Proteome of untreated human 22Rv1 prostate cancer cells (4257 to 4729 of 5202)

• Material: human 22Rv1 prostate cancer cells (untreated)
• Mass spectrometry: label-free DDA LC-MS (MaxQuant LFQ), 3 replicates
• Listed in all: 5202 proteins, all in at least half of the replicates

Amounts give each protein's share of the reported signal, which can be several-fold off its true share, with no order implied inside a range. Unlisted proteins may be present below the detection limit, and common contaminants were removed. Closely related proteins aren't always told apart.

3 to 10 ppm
• A0A1B0GWI6
• ABCA3
• ABCB8
• ABL1
• ACP6
• ADD2
• ADGRE5
• AK6
• AKTIP
• ALG6
• AMBRA1
• AMPD2
• ANAPC1
• ANAPC2
• ANAPC5
• ANKMY2
• APH1A
• APIP
• APP
• ARHGAP6
• ARHGEF1
• ARHGEF10L
• ARHGEF12
• ARHGEF18
• ARHGEF5
• ARID1B
• ARMC6
• ARMCX3
• ASAP1
• ASAP2
• ATE1
• ATG16L1
• ATG2B
• ATP6V0D2
• AURKB
• BACC1
• BBX
• BCAP29
• BCOR
• BIN1
• BLOC1S4
• BNIP2
• BRAP
• BRD2
• BRD7
• BRD8
• C17orf75
• C2CD2L
• C3orf38
• CAMK1
• CAND2
• CAP2
• CASTOR2
• CC2D1B
• CCDC186
• CCDC90B
• CCDC97
• CCNH
• CCNL1
• CCP110
• CCS
• CD276
• CD59
• CDC42SE1
• CDK19
• CDKAL1
• CENPB
• CENPC
• CEP41
• CERT1
• CHAF1A
• CHD1
• CHMP4A
• CHST14
• CIAO1
• CLCN7
• CLN5
• CLP1
• CNKSR2
• CNST
• COL6A1
• COMMD4
• COQ10B/COQ10A
• COQ4
• CORO1A
• CRADD
• CRLF3
• CTSC
• CUL9
• CYFIP2
• DCAF11
• DCTD
• DDB2
• DDX55
• DFFB
• DGAT1
• DHX34
• DHX8
• DIP2C
• DNAJC16
• DNM3
• DOCK6
• DPH1
• DPYSL5
• DROSHA
• DTNBP1
• DUSP11
• DUSP12
• DYNLL1
• EFHD1
• EI24
• EIF1B
• EIF4ENIF1
• EMC3
• EMC6
• EPB41L5
• EPDR1
• EPG5
• EPHB4
• EPHX4
• EPN2
• EPS8
• ERBB3
• ERC1
• ERCC6L
• ETFRF1
• EXOC6B
• EYA3
• EZH2
• FADS1
• FADS2
• FAM133B/FAM133A
• FAM169A
• FAM210B
• FAM219B
• FDX1
• FERMT1
• FHIP2A
• FHL2
• FHOD1
• FITM2
• FSIP2
• FUNDC2
• FUT8
• GALNT3
• GALNT7
• GATD1
• GBP2
• GK
• GLIPR2
• GLRX
• GNAQ
• GNPDA2
• GOLM1
• GOLPH3L
• GPAT4
• GPSM1
• GPX8
• GSTCD
• GTF2H2C/GTF2H2
• HAUS3
• HEATR5A
• HIRA
• HLA-F
• HMMR
• HOMER3
• HPS6
• HSF1
• HYI
• ICA1
• ICMT
• IFI44
• IFITM3/IFITM1/IFITM2
• IGBP1
• IGFBP2
• IGSF8
• IMPA2
• INTS12
• INTS8
• IQSEC1
• IREB2
• IRF6
• KANK2
• KCTD18
• KCTD3
• KDELR1/KDELR2
• KDM1B
• KIAA1217
• KIAA1671
• KIDINS220
• KIF23
• KIF2C
• KIF3B
• KIF5C/KIF5A
• KLC3
• KNOP1
• LAMC2
• LMAN2L
• LRRC20
• LRRC58
• LSM7
• LTN1
• LYN
• LYRM2
• MAN2B2
• MAP3K4
• MAP3K7
• MAPT
• MARK3
• MCFD2
• MCL1
• MCM3AP
• MCUR1
• MEAF6
• MEAK7
• MED10
• MED19
• MED25
• MED27
• MED28
• MED30
• MED8
• MICU2
• MIEN1
• MIER1
• MIOS
• MLLT1
• MMS22L
• MNAT1
• MOCS2
• MORC3
• MPP1
• MRFAP1
• MSH2
• MT-CYB
• MTA3
• MTFR1
• MTFR1L
• MTHFS
• MTM1
• MTMR1
• MTMR12
• MTMR6
• MTRES1
• MYADM
• MYO19
• MYORG
• NAA30
• NAA40
• NBEAL2
• NCK1
• NCOA2
• NDC80
• NDE1
• NDUFAF1
• NF2
• NGLY1
• NKIRAS2
• NOA1
• NOP53
• NPC1
• NPDC1
• NR2F2/NR2F1
• NT5E
• NTHL1
• NUBP1
• OGFOD1
• ORMDL1/ORMDL2
• OSBPL11
• OSBPL2
• OSTF1
• OTUD7B
• OTULIN
• PAK1
• PARD3
• PARP2
• PARP4
• PARS2
• PCNT
• PDLIM2
• PDRG1
• PEX5
• PHKB
• PHRF1
• PIK3CB
• PIP4K2A
• PKMYT1
• PLEKHA5
• PLSCR1
• PM20D2
• POFUT2
• POLA2
• POLG
• POLI
• POLR1D
• POLR2D
• POLR3D
• POP4
• PPP1R35
• PPP1R9A
• PRKACB
• PRKCA
• PRKD1
• PRORP
• PRPF39
• PRRC2B
• PTER
• PTGR3
• PTP4A1
• PTPN2
• PTPN9
• QKI
• QRSL1
• RAB11FIP5
• RAB12
• RAB27A
• RAB27B
• RAB36
• RAB6B
• RAB8B
• RABGEF1
• RABGGTB
• RABL2B/RABL2A
• RANBP10
• RBX1
• REL
• RNASEH2B
• RNF114
• RNF169
• RNF213
• RPAP2
• RPIA
• RPTOR
• RPUSD3
• RRP36/ING2
• RSBN1L
• RTF2
• RYR2
• S100A14
• SAMD8
• SAP30BP
• SAPCD2
• SELENOT
• SEPSECS
• SEPTIN10
• SGPP1
• SHANK2
• SIAE
• SIN3B
• SLC1A4
• SLC25A32
• SLC25A33/SLC25A36
• SLC26A6
• SLC30A5
• SLC38A10
• SLC4A7
• SMAD4
• SMAD5/SMAD1
• SMAP1
• SMC6
• SMG5
• SMUG1
• SNAP91
• SNX15
• SPAG5
• SPATS2
• SPC24
• SPC25
• SPECC1
• SPECC1L
• SPG21
• SPIN1/SPIN3
• SPNS1
• SRBD1
• SRP19
• SRSF4
• SRXN1
• STAT2
• STK10
• STK11IP
• STX10
• SUPT4H1
• SWAP70
• SYDE1
• SYNRG
• SYT7
• TACC1
• TACC3
• TAP1
• TASOR2
• TBC1D10A
• TCEA3
• TDP1
• TEAD1/TEAD4/TEAD3/…
• THAP11
• THOC7
• TIGAR
• TIMELESS
• TIMM8B
• TIMP1
• TJP3
• TLN2
• TM7SF2
• TMED8
• TMEM160
• TMEM165
• TMEM179B
• TMEM38B
• TMSB4X
• TNFAIP2
• TNFRSF10B
• TNIP1
• TNRC6B
• TNS3
• TONSL
• TOR3A
• TPD52L1
• TRAPPC2L
• TRAPPC6B
• TRAPPC8
• TRIM27
• TRIM58
• TRIP4
• TRIP6
• TRPT1
• TSC2
• TSC22D4
• TSPYL1
• TTC27
• TTC33
• TTC5
• TTI2
• TTYH3
• TUT4
• TYMS
• TYSND1
• UBE2A
• UBE2C
• UBN1
• UBN2
• UEVLD
• UPF3B
• URB2
• USF1
• USP3
• USP48
• USP54
• VEZF1
• VMA12
• VPS37A
• VPS8
• VRK2
• VRK3
• WASHC3
• WIPI2
• XIAP
• XRCC4
• YEATS4
• YIPF6
• YOD1
• ZDHHC20
• ZDHHC5
• ZFC3H1
• ZFP62
• ZFYVE16
• ZMYM2
• ZNF385B
• ZNF451
• ZNF460
• ZNF512B
• ZNF579
• ZNF592
• ZNHIT6